Interaction partners of FLAG-tagged sideroflexin 4 (SFXN4) in human HEK293 cells

FLAG-tagged SFXN4, an inner mitochondrial membrane protein from the sideroflexin family, was pulled down with anti-FLAG antibody from human HEK293 cells and compared with control pull-downs. Unlike SFXN1–3, which move serine into mitochondria, SFXN4 has been linked to mitochondrial disease and to assembly of respiratory complex I, the NADH:ubiquinone oxidoreductase. Complex I is built from modules with the help of assembly factors, including the MCIA complex (ACAD9, ECSIT, NDUFAF1, TIMMDC1, TMEM126B).

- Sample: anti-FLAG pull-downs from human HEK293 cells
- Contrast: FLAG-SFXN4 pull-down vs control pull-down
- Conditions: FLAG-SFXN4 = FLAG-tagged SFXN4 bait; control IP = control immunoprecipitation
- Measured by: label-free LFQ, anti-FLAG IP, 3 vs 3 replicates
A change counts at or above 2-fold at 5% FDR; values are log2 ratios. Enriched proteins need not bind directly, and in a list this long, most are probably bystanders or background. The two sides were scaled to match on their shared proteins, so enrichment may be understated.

Of 998 proteins compared, 147 were enriched.

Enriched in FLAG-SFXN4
- SFXN4 Sideroflexin-4: +17.1, 3/3 agree
- ACAD9 Complex I assembly factor ACAD9, mitochondrial: +10.0, 3/3 agree
- NDUFAF1 Complex I intermediate-associated protein 30, mitochondrial: +9.7, 3/3 agree
- TIMMDC1 Complex I assembly factor TIMMDC1, mitochondrial: +9.4, 3/3 agree
- ECSIT Evolutionarily conserved signaling intermediate in Toll pathway, mitochondrial: +8.7, 3/3 agree
- SLC25A13 Electrogenic aspartate/glutamate antiporter SLC25A13, mitochondrial: +7.2, 3/3 agree
- COX7A2 Cytochrome c oxidase subunit 7A2, mitochondrial: +6.2, 3/3 agree
- NDUFA13 NADH dehydrogenase [ubiquinone] 1 alpha subcomplex subunit 13: +5.9, 3/3 agree
- NDUFC2/NDUFC2-KCTD14 NADH dehydrogenase [ubiquinone] 1 subunit C2: +5.8, 3/3 agree
- GPD2 Glycerol-3-phosphate dehydrogenase, mitochondrial: +5.7, 3/3 agree
- MCU Calcium uniporter protein, mitochondrial: +5.2, 3/3 agree
- SFXN1 Sideroflexin-1: +5.1, 3/3 agree
- NDUFS2 NADH dehydrogenase [ubiquinone] iron-sulfur protein 2, mitochondrial: +5.0, 3/3 agree
- NDUFAF4 NADH dehydrogenase [ubiquinone] 1 alpha subcomplex assembly factor 4: +4.8, 3/3 agree
- COX20 Cytochrome c oxidase assembly protein COX20, mitochondrial: +4.5, 3/3 agree
- NDUFA4 Cytochrome c oxidase subunit NDUFA4: +4.1, 3/3 agree
- SLC25A3 Solute carrier family 25 member 3: +4.1, 3/3 agree
- TIMM17A Mitochondrial import inner membrane translocase subunit Tim17-A: +4.1, 3/3 agree
- NDUFA5 NADH dehydrogenase [ubiquinone] 1 alpha subcomplex subunit 5: +4.0, 3/3 agree
- NDUFAF3 NADH dehydrogenase [ubiquinone] 1 alpha subcomplex assembly factor 3: +4.0, 3/3 agree
- NDUFA8 NADH dehydrogenase [ubiquinone] 1 alpha subcomplex subunit 8: +4.0, 3/3 agree
- TOMM40 Mitochondrial import receptor subunit TOM40 homolog: +3.9, 3/3 agree
- RMND1 Required for meiotic nuclear division protein 1 homolog: +3.9, 3/3 agree
- SDHA Succinate dehydrogenase [ubiquinone] flavoprotein subunit, mitochondrial: +3.9, 3/3 agree
- COX5A Cytochrome c oxidase subunit 5A, mitochondrial: +3.7, 3/3 agree
- TIMM17B Mitochondrial import inner membrane translocase subunit Tim17-B: +3.7, 3/3 agree
- NDUFB11 NADH dehydrogenase [ubiquinone] 1 beta subcomplex subunit 11, mitochondrial: +3.6, 3/3 agree
- SLC25A10 Mitochondrial dicarboxylate carrier: +3.6, 3/3 agree
- MAIP1 m-AAA protease-interacting protein 1, mitochondrial: +3.6, 3/3 agree
- ATP5PD ATP synthase peripheral stalk subunit d, mitochondrial: +3.5, 3/3 agree
- AGK Acylglycerol kinase, mitochondrial: +3.5, 3/3 agree
- NDUFV1 NADH dehydrogenase [ubiquinone] flavoprotein 1, mitochondrial: +3.4, 3/3 agree
- NDUFA10 NADH dehydrogenase [ubiquinone] 1 alpha subcomplex subunit 10, mitochondrial: +3.3, 3/3 agree
- NDUFB6 NADH dehydrogenase [ubiquinone] 1 beta subcomplex subunit 6: +3.3, 3/3 agree
- TMEM126A Transmembrane protein 126A: +3.3, 3/3 agree
- COX6C Cytochrome c oxidase subunit 6C: +3.2, 3/3 agree
- STOML2 Stomatin-like protein 2, mitochondrial: +3.2, 3/3 agree
- NDUFB9 NADH dehydrogenase [ubiquinone] 1 beta subcomplex subunit 9: +3.2, 3/3 agree
- SLC25A11 Mitochondrial 2-oxoglutarate/malate carrier protein: +3.1, 3/3 agree
- TIMM50 Mitochondrial import inner membrane translocase subunit TIM50: +3.1, 3/3 agree
- NDUFS3 NADH dehydrogenase [ubiquinone] iron-sulfur protein 3, mitochondrial: +3.1, 3/3 agree
- COX6B1 Cytochrome c oxidase subunit 6B1: +3.1, 3/3 agree
- SAMM50 Sorting and assembly machinery component 50 homolog: +3.0, 3/3 agree
- NDUFS7 NADH dehydrogenase [ubiquinone] iron-sulfur protein 7, mitochondrial: +3.0, 3/3 agree
- COA1 Cytochrome c oxidase assembly factor 1 homolog: +3.0, 3/3 agree
- NDUFS1 NADH-ubiquinone oxidoreductase 75 kDa subunit, mitochondrial: +3.0, 3/3 agree
- NDUFA7 NADH dehydrogenase [ubiquinone] 1 alpha subcomplex subunit 7: +3.0, 3/3 agree
- NDUFB5 NADH dehydrogenase [ubiquinone] 1 beta subcomplex subunit 5, mitochondrial: +2.9, 3/3 agree
- COX5B Cytochrome c oxidase subunit 5B, mitochondrial: +2.9, 3/3 agree
- FAM162A Protein FAM162A: +2.9, 3/3 agree
- COX4I1 Cytochrome c oxidase subunit 4 isoform 1, mitochondrial: +2.9, 3/3 agree
- SPG7 Mitochondrial inner membrane m-AAA protease component paraplegin: +2.8, 3/3 agree
- CYB5B Cytochrome b5 type B: +2.7, 3/3 agree
- ATP1A1/ATP1A2 Sodium/potassium-transporting ATPase subunit alpha-1: +2.7, 3/3 agree
- TIMM23/TIMM23B Mitochondrial import inner membrane translocase subunit Tim23: +2.6, 3/3 agree
- RAB11A/RAB11B Ras-related protein Rab-11A: +2.6, 3/3 agree
- COX15 Heme A synthase COX15: +2.6, 3/3 agree
- SLC25A1 Tricarboxylate transport protein, mitochondrial: +2.6, 3/3 agree
- APOO MICOS complex subunit MIC26: +2.5, 3/3 agree
- UQCRQ Cytochrome b-c1 complex subunit 8: +2.5, 3/3 agree
- MT-ND5 NADH-ubiquinone oxidoreductase chain 5: +2.5, 3/3 agree
- SCO2 Protein SCO2 homolog, mitochondrial: +2.4, 3/3 agree
- NDUFA2 NADH dehydrogenase [ubiquinone] 1 alpha subcomplex subunit 2: +2.4, 3/3 agree
- RAB2A/RAB2B Ras-related protein Rab-2A: +2.4, 3/3 agree
- ATP5F1A ATP synthase F(1) complex subunit alpha, mitochondrial: +2.4, 3/3 agree
- UQCRB Cytochrome b-c1 complex subunit 7: +2.4, 3/3 agree
- MTX1 Metaxin-1: +2.3, 3/3 agree
- ATP5F1B ATP synthase F(1) complex subunit beta, mitochondrial: +2.3, 3/3 agree
- NDUFV2 NADH dehydrogenase [ubiquinone] flavoprotein 2, mitochondrial: +2.3, 3/3 agree
- SLC25A6 ADP/ATP translocase 3: +2.3, 3/3 agree
- NDUFB10 NADH dehydrogenase [ubiquinone] 1 beta subcomplex subunit 10: +2.3, 3/3 agree
- NDUFS4 NADH dehydrogenase [ubiquinone] iron-sulfur protein 4, mitochondrial: +2.2, 3/3 agree
- UQCRC1 Cytochrome b-c1 complex subunit 1, mitochondrial: +2.2, 3/3 agree
- IMMT MICOS complex subunit MIC60: +2.2, 3/3 agree
- UQCRC2 Cytochrome b-c1 complex subunit 2, mitochondrial: +2.2, 3/3 agree
- UQCRFS1/UQCRFS1P1 Cytochrome b-c1 complex subunit Rieske, mitochondrial: +2.2, 3/3 agree
- YME1L1 ATP-dependent zinc metalloprotease YME1L1: +2.1, 3/3 agree
- OCIAD1 OCIA domain-containing protein 1: +2.1, 3/3 agree
- VDAC3 Non-selective voltage-gated ion channel VDAC3: +2.1, 3/3 agree
- ATP5MF ATP synthase F(0) complex subunit f, mitochondrial: +2.1, 3/3 agree
- DNAJC11 DnaJ homolog subfamily C member 11: +2.1, 3/3 agree
- VDAC1 Non-selective voltage-gated ion channel VDAC1: +2.1, 3/3 agree
- CYC1 Cytochrome c1, heme protein, mitochondrial: +2.0, 3/3 agree
- MT-CO2 Cytochrome c oxidase subunit 2: +2.0, 3/3 agree
- NDUFB4 NADH dehydrogenase [ubiquinone] 1 beta subcomplex subunit 4: +2.0, 3/3 agree
- UQCRH Cytochrome b-c1 complex subunit 6, mitochondrial: +2.0, 3/3 agree
- CHCHD3 MICOS complex subunit MIC19: +2.0, 3/3 agree
- NDUFB7 NADH dehydrogenase [ubiquinone] 1 beta subcomplex subunit 7: +2.0, 3/3 agree
- ERLIN1 Erlin-1: +2.0, 3/3 agree
- MRPL52 Large ribosomal subunit protein mL52: +2.0, 3/3 agree
- NDUFA6 NADH dehydrogenase [ubiquinone] 1 alpha subcomplex subunit 6: +1.9, 3/3 agree
- FDFT1 Squalene synthase: +1.9, 3/3 agree
- AFG3L2 Mitochondrial inner membrane m-AAA protease component AFG3L2: +1.9, 3/3 agree
- ATP6AP1 V-type proton ATPase subunit S1: +1.9, 3/3 agree
- NDUFS8 NADH dehydrogenase [ubiquinone] iron-sulfur protein 8, mitochondrial: +1.8, 3/3 agree
- PGRMC1 Membrane-associated progesterone receptor component 1: +1.8, 3/3 agree
- SLC25A5 ADP/ATP translocase 2: +1.8, 3/3 agree
- VDAC2 Non-selective voltage-gated ion channel VDAC2: +1.8, 3/3 agree
- RAB5C Ras-related protein Rab-5C: +1.8, 3/3 agree
- NDUFS5 NADH dehydrogenase [ubiquinone] iron-sulfur protein 5: +1.7, 3/3 agree
- GK/GK3 Glycerol kinase: +1.7, 3/3 agree
- OXA1L Mitochondrial inner membrane protein OXA1L: +1.7, 3/3 agree
- HSPD1 60 kDa heat shock protein, mitochondrial: +1.7, 3/3 agree
- MTX2 Metaxin-2: +1.7, 3/3 agree
- BAG2 BAG family molecular chaperone regulator 2: +1.7, 3/3 agree
- ATP5PO ATP synthase peripheral stalk subunit OSCP, mitochondrial: +1.7, 3/3 agree
- NDUFA12 NADH dehydrogenase [ubiquinone] 1 alpha subcomplex subunit 12: +1.7, 3/3 agree
- MTCH2 Mitochondrial carrier homolog 2: +1.6, 3/3 agree
- ATP5PB ATP synthase peripheral stalk subunit b, mitochondrial: +1.6, 3/3 agree
- HAX1 HCLS1-associated protein X-1: +1.6, 3/3 agree
- SCO1 Protein SCO1 homolog, mitochondrial: +1.5, 3/3 agree
- ERLIN2 Erlin-2: +1.5, 3/3 agree
- PHB2 Prohibitin-2: +1.5, 3/3 agree
- PPIF Peptidyl-prolyl cis-trans isomerase F, mitochondrial: +1.5, 3/3 agree
- PHB1 Prohibitin 1: +1.5, 3/3 agree
- MPV17L2 Mpv17-like protein 2: +1.5, 3/3 agree
- RAP1B/RAP1A/RAP1BL Ras-related protein Rap-1b: +1.5, 3/3 agree
- NDUFV3 NADH dehydrogenase [ubiquinone] flavoprotein 3, mitochondrial: +1.5, 3/3 agree
- TRAP1 Heat shock protein 75 kDa, mitochondrial: +1.4, 3/3 agree
- COX6A1 Cytochrome c oxidase subunit 6A1, mitochondrial: +1.3, 3/3 agree
- TMEM259 Membralin: +1.3, 3/3 agree
- AIFM1 Apoptosis-inducing factor 1, mitochondrial: +1.3, 3/3 agree
- ATP2A2 Sarcoplasmic/endoplasmic reticulum calcium ATPase 2: +1.3, 3/3 agree
- ABCB7 Iron-sulfur clusters transporter ABCB7, mitochondrial: +1.2, 3/3 agree
- RDH11 Retinol dehydrogenase 11: +1.2, 3/3 agree
- TIMM21 Mitochondrial import inner membrane translocase subunit Tim21: +1.1, 3/3 agree
- HSPA9 Stress-70 protein, mitochondrial: +1.1, 3/3 agree
- RAB8A Ras-related protein Rab-8A: +1.1, 3/3 agree
- EXOG Nuclease EXOG, mitochondrial: +1.1, 3/3 agree
- TMUB1 Transmembrane and ubiquitin-like domain-containing protein 1: +1.1, 3/3 agree
- HSPA8 Heat shock cognate 71 kDa protein: +1.1, 3/3 agree
- NDUFS6 NADH dehydrogenase [ubiquinone] iron-sulfur protein 6, mitochondrial: +1.1, 3/3 agree
- PTPN1 Tyrosine-protein phosphatase non-receptor type 1: +1.0, 3/3 agree

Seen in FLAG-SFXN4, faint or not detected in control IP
- COA3 Cytochrome c oxidase assembly factor 3 homolog, mitochondrial: 3/3 replicates
- TMEM186 Transmembrane protein 186: 3/3 replicates
- NDUFA11 NADH dehydrogenase [ubiquinone] 1 alpha subcomplex subunit 11: 3/3 replicates
- ARL6IP6 ADP-ribosylation factor-like protein 6-interacting protein 6: 3/3 replicates
- HCCS Holocytochrome c-type synthase: 3/3 replicates
- MPC2 Mitochondrial pyruvate carrier 2: 3/3 replicates
- TIMM9 Mitochondrial import inner membrane translocase subunit Tim9: 3/3 replicates
- TIMM44 Mitochondrial import inner membrane translocase subunit TIM44: 3/3 replicates
- SURF1 Surfeit locus protein 1: 3/3 replicates
- NDUFA3 NADH dehydrogenase [ubiquinone] 1 alpha subcomplex subunit 3: 3/3 replicates
- SLC35A4 SLC35A4 upstream open reading frame protein: 3/3 replicates
- SFXN2 Sideroflexin-2: 3/3 replicates
- PARL Presenilin-associated rhomboid-like protein, mitochondrial: 3/3 replicates
- MTFP1 Mitochondrial fission process protein 1: 3/3 replicates

The most enriched partners are the core MCIA assembly factors ACAD9, NDUFAF1, TIMMDC1 and ECSIT, along with TMEM186, COA3 and membrane-arm complex I subunits such as NDUFA3, NDUFA8, NDUFA11, NDUFA13, NDUFB11 and NDUFC2, which points to the membrane-arm assembly route. Other abundant mitochondrial membrane proteins are also enriched, including carriers (SLC25A13, SLC25A3, SLC25A10), cytochrome c oxidase subunits, TIM/TOM translocase parts and MCU. Pull-downs of detergent-solubilised membrane proteins often co-isolate such neighbours, so these are not necessarily direct binders.